== RPP0 (60S acidic ribosomal protein P0), Candida albicans ==

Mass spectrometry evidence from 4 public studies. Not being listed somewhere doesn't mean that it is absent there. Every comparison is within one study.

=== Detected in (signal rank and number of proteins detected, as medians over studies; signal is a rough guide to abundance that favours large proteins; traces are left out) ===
- cultured cells	#67 of 3800 (2 studies, 19 to 120)
- bone marrow-derived macrophages (Mus musculus with Candida albicans)	#130 of 9300 (1 study)

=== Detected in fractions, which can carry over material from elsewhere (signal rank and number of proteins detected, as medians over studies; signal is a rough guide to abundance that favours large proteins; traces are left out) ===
- cultured cells, mitochondria	#470 of 2000 (1 study)